== Homo sapiens LIX1L (LIX1-like protein) ==

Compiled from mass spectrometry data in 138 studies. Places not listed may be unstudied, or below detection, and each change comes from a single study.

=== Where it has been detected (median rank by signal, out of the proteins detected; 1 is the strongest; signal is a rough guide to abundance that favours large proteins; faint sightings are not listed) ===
- BE(2)-C cells  #390 of 3500 (1 study)
- dental pulp stem cells  #540 of 4400 (1 study)
- AMO-1 cells  #1200 of 5300 (1 study)
- OVCAR-3 cells  #1700 of 7300 (1 study)
- NLF cells  #1400 of 3600 (1 study)
- SaOS-2 cells  #1700 of 5400 (2 studies, 1500 to 2000)
- microglia  #2200 of 7200 (1 study)
- Ewing sarcoma xenograft tumors (Homo sapiens with Mus musculus)  #2300 of 5600 (1 study)
- Ewing sarcoma cells  #2700 of 7300 (1 study)
- OV231 cells  #2800 of 7200 (1 study)
- skin  #2400 of 5200 (1 study)
- NBL-S cells  #2100 of 3900 (1 study)
- MD55A3 cells  #3100 of 7700 (1 study)
- CHME3 cells  #2200 of 3800 (1 study)
- CD4+ T cells  #3200 of 7700 (1 study)
- NB1 cells  #3600 of 8300 (2 studies, 3100 to 4000)
- skin fibroblasts  #3400 of 7300 (2 studies, 3100 to 3700)
- U2OS cells  #3800 of 8700 (2 studies, 3600 to 4000)
- HEK293T cells  #4000 of 9600 (3 studies, 3800 to 4900)
- medulloblastoma  #3700 of 8200 (1 study)
- medulloblastoma tumor  #3800 of 8300 (1 study)
- dermal fibroblasts  #3100 of 5700 (3 studies, 1800 to 3800)
- A375 cells  #4000 of 8500 (2 studies, 2200 to 5800)
- cerebral organoids  #3800 of 7500 (3 studies, 3800 to 4700)
- foreskin fibroblasts  #3800 of 7200 (1 study)
- cancer cell lines  #3800 of 7300 (1 study)
- NALM-6 cells  #4000 of 8100 (1 study)
- HUVEC  #4100 of 8500 (3 studies, 3900 to 4400)
- endothelial colony forming cells  #4100 of 8300 (1 study)
- MEL202 R625G-DEG cells  #4000 of 7900 (1 study)
- SH-SY5Y cells  #4000 of 7500 (10 studies, middle half 3500 to 4600)
- T-ALL cells  #4000 of 7500 (1 study)
- iPSC-derived dopaminergic neurons  #4400 of 8800 (1 study)
- iPSC-derived midbrain dopaminergic neurons  #3900 of 6800 (2 studies, 3500 to 4300)
- cardiac endothelial cells  #4400 of 8400 (1 study)
- EA.hy926 cells  #4300 of 7900 (2 studies, 4100 to 4500)
- kidney tubular epithelial cells  #4700 of 9200 (1 study)
- iPSC-derived neural cells  #4400 of 8300 (1 study)
- PC-3 cells  #4100 of 7000 (2 studies, 3300 to 4900)
- cardiac organoids  #4000 of 6600 (1 study)
- induced neurons  #4400 of 7800 (2 studies, 3300 to 5500)
- liver endothelial cells  #4600 of 8400 (1 study)
- DAOY cells  #4200 of 7000 (1 study)
- HAP1 cells  #4200 of 7100 (3 studies, 3600 to 6500)
- Ramos cells  #4200 of 6800 (1 study)
- skin tumor  #4100 of 6500 (1 study)
- kidney endothelial cells  #4700 of 8500 (1 study)
- aortic endothelial cells  #4700 of 8600 (1 study)
- thoracic aorta  #4200 of 6800 (1 study)
- dermal microvascular endothelial cells  #4100 of 6500 (1 study)
- lung endothelial cells  #4700 of 8500 (1 study)
- blood outgrowth endothelial cells  #4700 of 8300 (1 study)
- SUM159PT cells  #4300 of 7200 (1 study)
- A2780 cells  #4500 of 7600 (2 studies, 4400 to 4500)
- BT-549 cells  #4300 of 7000 (1 study)
- AML cells  #4200 of 6600 (1 study)
- brain endothelial cells  #4800 of 8500 (1 study)
- HFFF-TERT fibroblasts (Homo sapiens with Human betaherpesvirus 5)  #4100 of 6200 (1 study)
- breast tumor  #4300 of 6700 (1 study)
- NCI-H2030 cells  #4700 of 7900 (1 study)
- SK-MEL-28 cells  #5500 of 11000 (1 study)
- bone marrow mesenchymal stem cells  #4500 of 7100 (1 study)
- OPM-2 cells  #4800 of 8100 (1 study)
- MIA PaCa-2 cells  #4400 of 6500 (4 studies, 3700 to 4800)
- iPSC-derived neuronal cells  #4800 of 7600 (1 study)
- osteoblasts  #4600 of 7100 (1 study)
- MDA-MB-231 cells  #4600 of 7000 (5 studies, 3000 to 6200)
- lentoid bodies  #5100 of 8700 (1 study)
- ARPE-19 cells  #5100 of 8300 (1 study)
- melanoma  #4800 of 7300 (1 study)
- lymphoma cell lines  #5400 of 9100 (1 study)
- NCI-H1975 cells  #5100 of 7900 (1 study)
- osteosarcoma cells  #4800 of 7100 (1 study)
- retinal pigment epithelium  #4900 of 7100 (1 study)
- PANC-1 cells  #5300 of 8400 (1 study)
- Jurkat cells  #5000 of 7500 (3 studies, 2700 to 5100)
- KBM-7 cells  #5100 of 7500 (1 study)
- HT-1080 cells  #5500 of 8900 (1 study)
- iPSC-derived astrocytes (Homo sapiens with JC polyomavirus)  #5200 of 7600 (1 study)
- JJN-3 cells  #5400 of 8400 (1 study)
- lung  #5900 of 9800 (2 studies, 5800 to 6000)
- LP-1 cells  #5400 of 8100 (1 study)
- K562 cells  #5400 of 8300 (2 studies, 5200 to 5600)
- D283 Med cells  #5900 of 9600 (1 study)
- Merkel cell carcinoma xenograft tumor (Homo sapiens with Mus musculus)  #6300 of 11000 (1 study)
- RC-K8 cells  #5400 of 7800 (1 study)
- SEM cells  #5600 of 8100 (1 study)
- A549 cells  #6100 of 9400 (2 studies, 6000 to 6200)
- IMR-90 cells  #5900 of 8500 (1 study)
- HCT116 cells  #6800 of 11000 (1 study)
- 1321N1 cells  #6800 of 11000 (1 study)
- Huh7 cells  #6900 of 11000 (1 study)
- colorectal tumor  #6900 of 10000 (1 study)

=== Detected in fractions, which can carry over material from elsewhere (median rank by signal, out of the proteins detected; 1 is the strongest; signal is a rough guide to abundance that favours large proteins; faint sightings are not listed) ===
- iPSC-derived astrocytes, extracellular vesicles  #680 of 3600 (1 study)
- iPSC-derived astrocytes, extracellular vesicles (Homo sapiens with JC polyomavirus)  #960 of 3600 (1 study)

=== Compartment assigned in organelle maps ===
- nucleus  Flp-In 293 cells
- plasma membrane  iNeurons

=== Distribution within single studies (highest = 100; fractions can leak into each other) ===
- bone cancer cell lines 100, autonomic ganglia cancer cell lines 95, haematopoietic and lymphoid cancer cell lines 71, thyroid cancer cells 58, down to esophagus cancer cell lines 19
- BT-549 cells 100, HCC2157 cells 75, MDA-MB-231 cells 56, MDA-MB-453 cells 23, down to HCC1937 cells 17

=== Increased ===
- 10-week cortical organoids differentiated from human induced pluripotent stem cells vs human induced pluripotent stem cells (UCLiOO017-A-1 line) | cortical organoids (IDMA medium) vs undifferentiated iPSCs | quantified only in IDMA organoid (n=3)
- embryoid bodies differentiated from human hi12 iPSCs vs human hi12 induced pluripotent stem cells | embryoid bodies vs iPSCs | 3.3x (n=3)
- embryoid bodies differentiated from human H9 embryonic stem cells vs human H9 embryonic stem cells | embryoid body differentiation vs undifferentiated stem cells | 1.6x (n=3)
- FACS-sorted erythroid cells from in vitro differentiation of human CD34+ hematopoietic stem and progenitor cells | polychromatophilic stage vs late basophilic stage | 1.6x (n=4)
- human Flp-In T-REx HEK293 cells inducibly expressing V5-FLAG-tagged GCase or empty vector | E326K GCase overexpression vs empty vector | 1.4x (n=2)
- human HFFF-TERT fibroblasts | MG132 (from 2 h after infection) vs no MG132, in vaccinia virus infection at 12 h | 1.5x (n=3)
- human hiPSC-derived Ngn2-induced neurons vs human hiPSCs | Ngn2-induced neurons (18 days) vs hiPSCs | quantified only in iN neurons (n=2)
- H9 human embryonic stem cells differentiating into induced neurons by NGN2 induction | day 2 vs day 0 of neuronal differentiation | 2.7x (n=2)
- H9 human embryonic stem cells differentiating into induced neurons by NGN2 induction | day 4 vs day 0 of neuronal differentiation | 3.7x (n=2)
- H9 human embryonic stem cells differentiating into induced neurons by NGN2 induction | day 6 vs day 0 of neuronal differentiation | 4.5x (n=2)
- H9 human embryonic stem cells differentiating into induced neurons by NGN2 induction | day 8 vs day 0 of neuronal differentiation | 4.8x (n=2); this study has 2 more such comparisons
- human iPSC-derived cardiomyocytes | day 60 vs day 5 of maturation, wild type | 2.3x (n=3)
- human iPSC-derived cardiomyocytes | day 60 vs day 5 of maturation, cTnC D65A mutant | 3.9x (n=3)
- human MM.1S multiple myeloma cells | YKL-06-102 (24 h) vs DMSO | 1.5x (n=2)
- human ReNcell neural stem cells differentiated into neurons | day 8 vs day 0 of neuronal induction, 2D culture | 1.4x (n=2)
- human ReNcell neural stem cells differentiated into neurons | day 18 vs day 0 of neuronal induction, 2D culture | 1.3x (n=2)
- human SH-SY5Y neuroblastoma cells | differentiated vs undifferentiated, wild type | 1.9x (n=3)

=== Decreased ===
- human A375 melanoma cells | gemcitabine (20 nM, 24 h) vs untreated | 1.6x (n=3)
- human A549 lung epithelial cells | A. baumannii outer membrane vesicles (100 μg/ml, 3 h) vs PBS | 1.7x (n=5)
- human A549-ACE2 cells | SARS-CoV-2 infection (24 h) vs uninfected | 1.5x (n=2)
- adrenal gland tissue from children | adrenocortical tumour vs normal adrenal tissue | 5.1x (n=32)
- human ASC/TERT1 adipose-derived mesenchymal stem cells carrying an empty vector | osteogenic induction for 14 days vs growth medium (day 0), mock control cells | 2x (n=3)
- cultured human cells | covalent PIN1 inhibitor CL41 vs DMSO | 2x (n=2)
- cultured human cells | covalent PIN1 inhibitor CL71 vs DMSO | 1.9x (n=2)
- cultured human cells | covalent PIN1 inhibitor CL74 vs DMSO | 1.4x (n=2)
- patient-derived GNS166 glioma stem cells cultured as adherent neural stem cell cultures | 5 µM FRB44 vs untreated | 1.9x (n=4)
- human HEK293 wild-type cells | hypoxia (1% O2, 1 week) vs normoxia (21% O2) | quantified only in Normoxia (n=3)
- human HFFF-TERT fibroblasts | vaccinia virus 12 h vs 18 h mock | 1.5x (n=3)
- human HFFF-TERT fibroblasts | vaccinia virus 18 h vs 18 h mock | 1.7x (n=3)
- human induced pluripotent stem cells 201B7 vs human dermal fibroblasts HDF1388 in culture | iPSC 201B7 vs parental dermal fibroblasts | quantified only in Fibroblasts (n=3)
- small extracellular vesicles from the supernatant of human iPSC-derived astrocytes | JC polyomavirus infection (day 14) vs mock infection | 2.1x (n=4)
- small extracellular vesicles from the supernatant of human iPSC-derived astrocytes | JC polyomavirus infection (day 21) vs mock infection | 2.2x (n=4)
- small extracellular vesicles from the supernatant of human iPSC-derived astrocytes | JC polyomavirus infection (day 28) vs mock infection | 2.8x (n=4)
- immortalized human KM155C25 skeletal muscle satellite cells | differentiation day 1 (24 h) vs proliferating myoblasts (day -1) | 1.5x (n=3)
- immortalized human KM155C25 skeletal muscle satellite cells | differentiation day 2 (48 h) vs proliferating myoblasts (day -1) | 1.7x (n=3)
- immortalized human KM155C25 skeletal muscle satellite cells | differentiation day 3 (72 h) vs proliferating myoblasts (day -1) | 2x (n=3)
- immortalized human KM155C25 skeletal muscle satellite cells | differentiation day 4 (96 h) vs proliferating myoblasts (day -1) | 2.1x (n=3)
- human MD55A3 melanoma cells | IFNγ (250 U/ml, 48 h) vs untreated | 13x (n=2)
- human MDA-MB-231 breast cancer cells | palbociclib (7 days) vs DMSO, in serum-containing medium | 1.5x (n=2)
- human MDA-MB-231 breast cancer cells | palbociclib (7 days) vs DMSO, serum-free medium for the last 24 h | 1.4x (n=3)
- human MDA-MB-231 breast cancer cells | WEHI-092 (10 µM, 24 h) vs DMSO | 1.9x (n=5)
- human MDA-MB-231 breast cancer cells | WEHI-092 (24 h) vs DMSO | 1.9x (n=5)
- human MIA PaCa-2 pancreatic cancer cells | JPH203 vs untreated | 1.6x (n=3)
- human MOLM-14 acute myeloid leukemia cells | crenolanib plus HPI-1 combination vs DMSO control | 1.4x (n=3)
- human PANC-1 pancreatic cancer cells | PRLX-93936 (500 nM, 10 h) vs DMSO | 1.5x (n=3)
- human PANC-1 pancreatic cancer cells | RMC-7977 (168 h) vs DMSO | 2x (n=3)
- human PC-3 prostate cancer cells | β-boswellic acid (50 µM, 48 h) vs untreated | 1.6x (n=3)
- human RPE1 cells arrested in G1 with palbociclib | palbociclib 6 days vs 2 days | 1.5x (n=3)
- human RPE1 cells arrested in G1 with palbociclib | palbociclib alone (enlarged) vs palbociclib plus Torin1 for 6 days | 1.5x (n=3)
- human RPE1 cells arrested in G1 with palbociclib | enlarged cells vs contact-inhibited cells, both in palbociclib for 6 days | 1.3x (n=3)
- human SH-SY5Y neuroblastoma cells | differentiation for 10 days vs undifferentiated, wild type | 1.5x (n=3)
- human U1 promonocytic cells latently infected with HIV-1 | prostratin vs untreated | 1.4x (n=3)
- human U1 promonocytic cells latently infected with HIV-1 | DON vs untreated | 1.5x (n=3)
- human U1 promonocytic cells latently infected with HIV-1 | DON plus prostratin vs untreated | 1.7x (n=3)
- human U937 promonocytic cells | prostratin vs untreated | 1.3x (n=3)
- human U937 promonocytic cells | DON vs untreated | 2.1x (n=3)
- human U937 promonocytic cells | DON plus prostratin vs untreated | 2.1x (n=3)
- tissue-engineered human veins | reconditioning with whole blood vs decellularized | 1.6x (n=15)

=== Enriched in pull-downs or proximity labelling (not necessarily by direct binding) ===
- primary high-grade serous ovarian cancer cells derived from patient ascites and cultured ex vivo | 3D spheres enriched for cancer stem cells vs adherent 2D culture | 1.9x (n=10)

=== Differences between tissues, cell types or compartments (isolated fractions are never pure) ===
- Homo sapiens cardiac progenitor cells extracellular vesicles | P1 subpopulation vs unfractionated bulk sEVs | 2.4x higher (n=4)
- Homo sapiens CD4+ T cells | nucleus vs cytosol, resting cells | 4.4x lower (n=3)
- Homo sapiens CD4+ T cells | membrane/organelle fraction vs cytosol, resting cells | 2.3x lower (n=3)
- Homo sapiens | fibroblasts vs iPSCs | 10x higher (n=3)
- extracellular vesicles from human MDA-MB-231 breast cancer cells | MoVes vs small EVs | 2.6x lower (n=3)